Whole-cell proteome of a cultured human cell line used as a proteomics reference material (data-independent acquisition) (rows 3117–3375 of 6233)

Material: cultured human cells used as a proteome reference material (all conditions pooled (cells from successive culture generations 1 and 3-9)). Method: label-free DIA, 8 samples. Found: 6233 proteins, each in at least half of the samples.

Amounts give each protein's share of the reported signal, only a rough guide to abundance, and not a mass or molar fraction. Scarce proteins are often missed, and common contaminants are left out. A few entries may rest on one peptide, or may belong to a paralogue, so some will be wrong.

| symbol | protein | share (ppm) |
| --- | --- | --- |
| MCCC1 | Methylcrotonoyl-CoA carboxylase subunit alpha, mitochondrial | 35 |
| HIBCH | 3-hydroxyisobutyryl-CoA hydrolase, mitochondrial | 35 |
| NDUFAF7 | Protein arginine methyltransferase NDUFAF7, mitochondrial | 35 |
| GALNT4 | Polypeptide N-acetylgalactosaminyltransferase 4 | 35 |
| COG8 | Conserved oligomeric Golgi complex subunit 8 | 35 |
| PPP1R13L | RelA-associated inhibitor | 35 |
| YES1 | Tyrosine-protein kinase Yes | 35 |
| LNPK | Endoplasmic reticulum junction formation protein lunapark | 35 |
| PLXND1 | Plexin-D1 | 35 |
| MCAT | Malonyl-CoA-acyl carrier protein transacylase, mitochondrial | 35 |
| PI4K2A | Phosphatidylinositol 4-kinase type 2-alpha | 35 |
| MYO15B | Unconventional myosin-XVB | 35 |
| DBR1 | Lariat debranching enzyme | 35 |
| YTHDF1 | YTH domain-containing family protein 1 | 35 |
| SFSWAP | Splicing factor, suppressor of white-apricot homolog | 35 |
| TKFC | Triokinase/FMN cyclase | 35 |
| EML2 | Echinoderm microtubule-associated protein-like 2 | 35 |
| GSDMD | Gasdermin-D | 35 |
| TIMM22 | Mitochondrial import inner membrane translocase subunit Tim22 | 34 |
| MDC1 | Mediator of DNA damage checkpoint protein 1 | 34 |
| PLCG1 | 1-phosphatidylinositol 4,5-bisphosphate phosphodiesterase gamma-1 | 34 |
| MALRD1 | MAM and LDL-receptor class A domain-containing protein 1 | 34 |
| SRP19 | Signal recognition particle 19 kDa protein | 34 |
| SNX4 | Sorting nexin-4 | 34 |
| MRPL44 | Large ribosomal subunit protein mL44 | 34 |
| DDX49 | Probable ATP-dependent RNA helicase DDX49 | 34 |
| SHCBP1 | SHC SH2 domain-binding protein 1 | 34 |
| FNBP1 | Formin-binding protein 1 | 34 |
| SUCLA2 | Succinate--CoA ligase [ADP-forming] subunit beta, mitochondrial | 34 |
| GOLIM4 | Golgi integral membrane protein 4 | 34 |
| GATAD2A | Transcriptional repressor p66-alpha | 34 |
| MXRA7 | Matrix-remodeling-associated protein 7 | 34 |
| HEXIM1 | Protein HEXIM1 | 34 |
| NFS1 | Cysteine desulfurase | 34 |
| VPS16 | Vacuolar protein sorting-associated protein 16 homolog | 34 |
| CDKN2AIPNL | CDKN2AIP N-terminal-like protein | 34 |
| RRP8 | Ribosomal RNA-processing protein 8 | 34 |
| CTNNA2 | Catenin alpha-2 | 34 |
| MTOR | Serine/threonine-protein kinase mTOR | 34 |
| PARP4 | Protein mono-ADP-ribosyltransferase PARP4 | 34 |
| ITGA5 | Integrin alpha-5 | 34 |
| PPP3R1 | Calcineurin subunit B type 1 | 34 |
| GLRX5 | Glutaredoxin-related protein 5, mitochondrial | 34 |
| TTYH3 | Protein tweety homolog 3 | 34 |
| SMN1 | Survival motor neuron protein | 34 |
| Q6ZSR9 | Uncharacterized protein FLJ45252 | 34 |
| EI24 | Etoposide-induced protein 2.4 homolog | 34 |
| RPE | Ribulose-phosphate 3-epimerase | 34 |
| CCDC43 | Coiled-coil domain-containing protein 43 | 34 |
| TUBG1 | Tubulin gamma-1 chain | 34 |
| GSK3B | Glycogen synthase kinase-3 beta | 34 |
| SHPK | Sedoheptulokinase | 34 |
| LRWD1 | Leucine-rich repeat and WD repeat-containing protein 1 | 34 |
| ATG7 | Ubiquitin-like modifier-activating enzyme ATG7 | 34 |
| ARAF | Serine/threonine-protein kinase A-Raf | 34 |
| EPN2 | Epsin-2 | 34 |
| ISY1 | Pre-mRNA-splicing factor ISY1 homolog | 34 |
| STAT6 | Signal transducer and activator of transcription 6 | 34 |
| PTPMT1 | Phosphatidylglycerophosphatase and protein-tyrosine phosphatase 1 | 34 |
| POLRMT | DNA-directed RNA polymerase, mitochondrial | 34 |
| GUSB | Beta-glucuronidase | 34 |
| ZNF598 | E3 ubiquitin-protein ligase ZNF598 | 34 |
| NECAP2 | Adaptin ear-binding coat-associated protein 2 | 34 |
| RAB9A | Ras-related protein Rab-9A | 34 |
| PCM1 | Pericentriolar material 1 protein | 34 |
| MAK16 | Protein MAK16 homolog | 34 |
| SEC24D | Protein transport protein Sec24D | 34 |
| CZIB | CXXC motif containing zinc binding protein | 34 |
| HEATR9 | Protein HEATR9 | 33 |
| COPS7B | COP9 signalosome complex subunit 7b | 33 |
| ERCC6L | DNA excision repair protein ERCC-6-like | 33 |
| PAK1IP1 | p21-activated protein kinase-interacting protein 1 | 33 |
| NENF | Neudesin | 33 |
| MT-ATP8 | ATP synthase F(0) complex subunit 8 | 33 |
| ANKS1A | Ankyrin repeat and SAM domain-containing protein 1A | 33 |
| PFKFB2 | 6-phosphofructo-2-kinase/fructose-2,6-bisphosphatase 2 | 33 |
| PLCB3 | 1-phosphatidylinositol 4,5-bisphosphate phosphodiesterase beta-3 | 33 |
| PDZD11 | PDZ domain-containing protein 11 | 33 |
| AIDA | Axin interactor, dorsalization-associated protein | 33 |
| NUP188 | Nucleoporin NUP188 | 33 |
| AGO2 | Protein argonaute-2 | 33 |
| RETSAT | All-trans-retinol 13,14-reductase | 33 |
| NRDC | Nardilysin | 33 |
| SMARCD1 | SWI/SNF-related matrix-associated actin-dependent regulator of chromatin subfamily D member 1 | 33 |
| MED25 | Mediator of RNA polymerase II transcription subunit 25 | 33 |
| IL18 | Interleukin-18 | 33 |
| DDRGK1 | DDRGK domain-containing protein 1 | 33 |
| BET1 | BET1 homolog | 33 |
| MAPK9 | Mitogen-activated protein kinase 9 | 33 |
| CUX1 | Homeobox protein cut-like 1 | 33 |
| LRBA | Lipopolysaccharide-responsive and beige-like anchor protein | 33 |
| DIAPH2 | Protein diaphanous homolog 2 | 33 |
| CUSTOS | Protein CUSTOS | 33 |
| DNM1 | Dynamin-1 | 33 |
| SMARCA1 | SWI/SNF-related matrix-associated actin-dependent regulator of chromatin subfamily A member 1 | 33 |
| ATAD1 | Outer mitochondrial transmembrane helix translocase | 33 |
| PDLIM3 | PDZ and LIM domain protein 3 | 33 |
| TOR1A | Torsin-1A | 33 |
| BRK1 | Protein BRICK1 | 33 |
| C4BPA | C4b-binding protein alpha chain | 33 |
| SMARCA4 | SWI/SNF-related matrix-associated actin-dependent regulator of chromatin subfamily A member 4 | 33 |
| ORC5 | Origin recognition complex subunit 5 | 33 |
| WDR6 | tRNA (34-2'-O)-methyltransferase regulator WDR6 | 33 |
| GRSF1 | G-rich sequence factor 1 | 33 |
| FAHD2A | Oxaloacetate tautomerase FAHD2A, mitochondrial | 32 |
| TMTC3 | Protein O-mannosyl-transferase TMTC3 | 32 |
| AQR | RNA helicase aquarius | 32 |
| PLEKHF2 | Pleckstrin homology domain-containing family F member 2 | 32 |
| SCAF4 | SR-related and CTD-associated factor 4 | 32 |
| SLC49A4 | Solute carrier family 49 member 4 | 32 |
| TBC1D9B | TBC1 domain family member 9B | 32 |
| H2AX | Histone H2AX | 32 |
| GIT1 | ARF GTPase-activating protein GIT1 | 32 |
| GRIPAP1 | GRIP1-associated protein 1 | 32 |
| STBD1 | Starch-binding domain-containing protein 1 | 32 |
| CSNK1D | Casein kinase I isoform delta | 32 |
| KRI1 | Protein KRI1 homolog | 32 |
| CCDC137 | Coiled-coil domain-containing protein 137 | 32 |
| SETD7 | Histone-lysine N-methyltransferase SETD7 | 32 |
| CHPT1 | Cholinephosphotransferase 1 | 32 |
| CEACAM1 | Cell adhesion molecule CEACAM1 | 32 |
| SYAP1 | Synapse-associated protein 1 | 32 |
| GPX8 | Probable glutathione peroxidase 8 | 32 |
| ERLIN1 | Erlin-1 | 32 |
| RAB3GAP1 | Rab3 GTPase-activating protein catalytic subunit | 32 |
| METTL3 | N(6)-adenosine-methyltransferase catalytic subunit METTL3 | 32 |
| MRPS31 | Small ribosomal subunit protein mS31 | 32 |
| PMM1 | Phosphomannomutase 1 | 32 |
| ZMYND8 | MYND-type zinc finger-containing chromatin reader ZMYND8 | 32 |
| COMMD10 | COMM domain-containing protein 10 | 32 |
| COG5 | Conserved oligomeric Golgi complex subunit 5 | 32 |
| RPL26L1 | Ribosomal protein uL24-like | 32 |
| ATL2 | Atlastin-2 | 32 |
| ARL3 | ADP-ribosylation factor-like protein 3 | 32 |
| VPS4A | Vacuolar protein sorting-associated protein 4A | 32 |
| PPP4C | Serine/threonine-protein phosphatase 4 catalytic subunit | 32 |
| GLTP | Glycolipid transfer protein | 32 |
| MBD3 | Methyl-CpG-binding domain protein 3 | 32 |
| MRPL46 | Large ribosomal subunit protein mL46 | 32 |
| BUD31 | Protein BUD31 homolog | 32 |
| SLC37A4 | Glucose-6-phosphate exchanger SLC37A4 | 32 |
| EHBP1L1 | EH domain-binding protein 1-like protein 1 | 32 |
| EMP3 | Epithelial membrane protein 3 | 32 |
| IKBKG | NF-kappa-B essential modulator | 32 |
| STX5 | Syntaxin-5 | 32 |
| POLR2K | DNA-directed RNA polymerases I, II, and III subunit RPABC4 | 32 |
| CHCHD1 | Small ribosomal subunit protein mS37 | 32 |
| FRG1 | Protein FRG1 | 32 |
| SLC11A2 | Natural resistance-associated macrophage protein 2 | 32 |
| PFN3 | Profilin-3 | 32 |
| PCMTD2 | Protein-L-isoaspartate O-methyltransferase domain-containing protein 2 | 32 |
| PI4KA | Phosphatidylinositol 4-kinase alpha | 32 |
| EPN1 | Epsin-1 | 32 |
| ERGIC1 | Endoplasmic reticulum-Golgi intermediate compartment protein 1 | 32 |
| ERAP1 | Endoplasmic reticulum aminopeptidase 1 | 32 |
| RAB6D | Ras-related protein Rab-6D | 32 |
| CLASP1 | CLIP-associating protein 1 | 31 |
| TIPRL | TIP41-like protein | 31 |
| NGDN | Neuroguidin | 31 |
| LECT2 | Leukocyte cell-derived chemotaxin-2 | 31 |
| GSK3A | Glycogen synthase kinase-3 alpha | 31 |
| STK3 | Serine/threonine-protein kinase 3 | 31 |
| MPI | Mannose-6-phosphate isomerase | 31 |
| FAM114A2 | Protein FAM114A2 | 31 |
| LGALS8 | Galectin-8 | 31 |
| GTF3C1 | General transcription factor 3C polypeptide 1 | 31 |
| DCUN1D1 | DCN1-like protein 1 | 31 |
| GOSR1 | Golgi SNAP receptor complex member 1 | 31 |
| NDRG3 | Protein NDRG3 | 31 |
| BRIX1 | Ribosome biogenesis protein BRX1 homolog | 31 |
| SCD | Stearoyl-CoA desaturase | 31 |
| OTUD4 | OTU domain-containing protein 4 | 31 |
| RBPMS | RNA-binding protein with multiple splicing | 31 |
| DNAJC3 | DnaJ homolog subfamily C member 3 | 31 |
| CCZ1B/CCZ1 | Vacuolar fusion protein CCZ1 homolog B | 31 |
| PDRG1 | p53 and DNA damage-regulated protein 1 | 31 |
| ANO6 | Anoctamin-6 | 31 |
| CETN2 | Centrin-2 | 31 |
| MMP14 | Matrix metalloproteinase-14 | 31 |
| ADIRF | Adipogenesis regulatory factor | 31 |
| RNF40 | E3 ubiquitin-protein ligase BRE1B | 31 |
| DNAJC19 | Mitochondrial import inner membrane translocase subunit TIM14 | 31 |
| POLD2 | DNA polymerase delta subunit 2 | 31 |
| CASP6 | Caspase-6 | 31 |
| PRKCI | Protein kinase C iota type | 31 |
| TMOD2 | Tropomodulin-2 | 31 |
| TMEM11 | Transmembrane protein 11, mitochondrial | 31 |
| EVA1A | Protein eva-1 homolog A | 31 |
| PPWD1 | Peptidylprolyl isomerase domain and WD repeat-containing protein 1 | 31 |
| MICU2 | Calcium uptake protein 2, mitochondrial | 31 |
| DENND10P1/DENND10 | Putative DENN domain-containing protein 10 B | 31 |
| NXF1 | Nuclear RNA export factor 1 | 31 |
| SH3KBP1 | SH3 domain-containing kinase-binding protein 1 | 31 |
| STX3 | Syntaxin-3 | 31 |
| NUMB | Protein numb homolog | 31 |
| ARLN | Sarcoplasmic/endoplasmic reticulum calcium ATPase regulator ARLN | 31 |
| UBAP2 | Ubiquitin-associated protein 2 | 31 |
| TRPV2 | Transient receptor potential cation channel subfamily V member 2 | 31 |
| INTS13 | Integrator complex subunit 13 | 31 |
| DHFR | Dihydrofolate reductase | 31 |
| ARHGEF12 | Rho guanine nucleotide exchange factor 12 | 31 |
| DCK | Deoxycytidine kinase | 31 |
| RPL36AL | Ribosomal protein eL42-like | 31 |
| SLC25A19 | Mitochondrial thiamine pyrophosphate carrier | 31 |
| PACSIN3 | Protein kinase C and casein kinase substrate in neurons protein 3 | 31 |
| PISD | Phosphatidylserine decarboxylase proenzyme, mitochondrial | 31 |
| MEF2D | Myocyte-specific enhancer factor 2D | 31 |
| UTP15 | U3 small nucleolar RNA-associated protein 15 homolog | 30 |
| OSBPL9 | Oxysterol-binding protein-related protein 9 | 30 |
| LYPLA2 | Acyl-protein thioesterase 2 | 30 |
| BCAS1 | Breast carcinoma-amplified sequence 1 | 30 |
| FCF1 | rRNA-processing protein FCF1 homolog | 30 |
| TPRKB | EKC/KEOPS complex subunit TPRKB | 30 |
| WTAP | Pre-mRNA-splicing regulator WTAP | 30 |
| OSTM1 | Osteopetrosis-associated transmembrane protein 1 | 30 |
| TMEM168 | Transmembrane protein 168 | 30 |
| RAB3GAP2 | Rab3 GTPase-activating protein non-catalytic subunit | 30 |
| CD55 | Complement decay-accelerating factor | 30 |
| PHC2 | Polyhomeotic-like protein 2 | 30 |
| PPIL4 | Peptidyl-prolyl cis-trans isomerase-like 4 | 30 |
| MRGBP | MRG/MORF4L-binding protein | 30 |
| SMC5 | Structural maintenance of chromosomes protein 5 | 30 |
| SMG9 | Nonsense-mediated mRNA decay factor SMG9 | 30 |
| BET1L | BET1-like protein | 30 |
| SCO2 | Protein SCO2 homolog, mitochondrial | 30 |
| GPR107 | Protein GPR107 | 30 |
| TMED8 | Protein TMED8 | 30 |
| SVIL | Supervillin | 30 |
| MACF1 | Microtubule-actin cross-linking factor 1, isoforms 1/2/3/4/5 | 30 |
| PLXNB2 | Plexin-B2 | 30 |
| APH1A | Gamma-secretase subunit APH-1A | 30 |
| NR0B1 | Nuclear receptor subfamily 0 group B member 1 | 30 |
| ERBIN | Erbin | 30 |
| C12orf57 | Protein C10 | 30 |
| SP100 | Nuclear autoantigen Sp-100 | 30 |
| BRI3 | Membrane protein BRI3 | 30 |
| MRPS21 | Small ribosomal subunit protein bS21m | 30 |
| SERINC1 | Serine incorporator 1 | 30 |
| NCBP3 | Nuclear cap-binding protein subunit 3 | 30 |
| CYBA | Cytochrome b-245 light chain | 30 |
| ISG20L2 | Interferon-stimulated 20 kDa exonuclease-like 2 | 30 |
| DNAAF10 | Dynein axonemal assembly factor 10 | 30 |
| RCOR1 | REST corepressor 1 | 30 |
| TFCP2 | Alpha-globin transcription factor CP2 | 30 |
| CDC42BPA | Serine/threonine-protein kinase MRCK alpha | 30 |
| POLE4 | DNA polymerase epsilon subunit 4 | 30 |
| RNF113A | E3 ubiquitin-protein ligase RNF113A | 30 |
| AFG2A | ATPase family gene 2 protein homolog A | 30 |
| LMO7 | LIM domain only protein 7 | 30 |
| CHN1 | N-chimaerin | 30 |
| CGGBP1 | CGG triplet repeat-binding protein 1 | 30 |
| GNL1 | Guanine nucleotide-binding protein-like 1 | 30 |
| SEC22A | Vesicle-trafficking protein SEC22a | 30 |
| RHOF | Rho-related GTP-binding protein RhoF | 30 |
| HMGA2 | High mobility group protein HMGI-C | 30 |
| CEMIP2 | Cell surface hyaluronidase CEMIP2 | 30 |
| PIK3C3 | Phosphatidylinositol 3-kinase catalytic subunit type 3 | 30 |
| LIMD1 | LIM domain-containing protein 1 | 30 |
| PRRC1 | Protein PRRC1 | 30 |